yjbC – Putative acetyltransferase YjbC in Bacillus subtilis

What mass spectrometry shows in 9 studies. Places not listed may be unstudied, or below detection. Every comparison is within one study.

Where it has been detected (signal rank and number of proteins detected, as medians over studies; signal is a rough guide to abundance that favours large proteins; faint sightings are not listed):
- spores  #330 of 1500 (2 studies, 330 to 340)
- spores and germinating cells  #380 of 1500 (1 study)
- cultured cells  #890 of 1800 (3 studies, 700 to 1000)
- pellicle biofilm  #1300 of 2500 (1 study)

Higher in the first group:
- 75 g/L surfactin (10 min) vs untreated, in Bacillus subtilis strain 168 (KM0) cells grown in mineral salt medium: 1.9× (n=3)
- 3% ethanol (60 min) vs untreated, in Bacillus subtilis PY79 wild-type cells: 77× (n=3)
- 3% ethanol (60 min) vs untreated, in stressosome deletion strain, in Bacillus subtilis PY79 cells with clean deletion of rsbRA-rsbS and all other stressosome components: 130× (n=3)
- 3% ethanol (60 min) vs untreated, in rsbRA/rsbS stop-codon strain, in Bacillus subtilis PY79 cells with stop codons in rsbRA and rsbS and deletion of other stressosome components: 120× (n=3)
- 15 min at 54 °C vs before heat shock, wild type, in Bacillus subtilis cultures grown in LB medium at 37 °C: 3.2× (n=3)
- 30 min at 54 °C vs before heat shock, wild type, in Bacillus subtilis cultures grown in LB medium at 37 °C: 3.6× (n=3)
- 60 min at 54 °C vs before heat shock, wild type, in Bacillus subtilis cultures grown in LB medium at 37 °C: 2.2× (n=3)
- 15 min at 54 °C vs before heat shock, ymcA deletion, in Bacillus subtilis cultures grown in LB medium at 37 °C: 4.7× (n=3); this study has 2 more such comparisons
- transition phase vs late exponential phase, ymcA deletion, in Bacillus subtilis 168 cells grown in LB: 1.7× (n=4)
- transition phase vs late exponential phase, (p)ppGpp0 mutant, in Bacillus subtilis 168 cells grown in LB: 2.7× (n=4)
- transition phase vs late exponential phase, (p)ppGpp0 ymcA double mutant, in Bacillus subtilis 168 cells grown in LB: 6.9× (n=4)
- ymcA deletion vs wild type, late exponential phase, in Bacillus subtilis 168 cells grown in LB: 2.1× (n=4)

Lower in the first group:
- rsbRA and rsbS stop codons with other stressosome component deletions vs wild type, untreated, in Bacillus subtilis PY79 cells with stop codons in rsbRA and rsbS and deletion of other stressosome components vs Bacillus subtilis PY79 wild-type cells: 2.4× (n=3)
- ymcA deletion vs (p)ppGpp0 parent, late exponential phase, in Bacillus subtilis 168 cells grown in LB: 1.8× (n=4)
- 20 h vs 8 h of biofilm growth, in pellicle biofilm of Bacillus subtilis NCIB 3610: 1.8× (n=3)
- 32 h vs 8 h of biofilm growth, in pellicle biofilm of Bacillus subtilis NCIB 3610: 2.2× (n=3)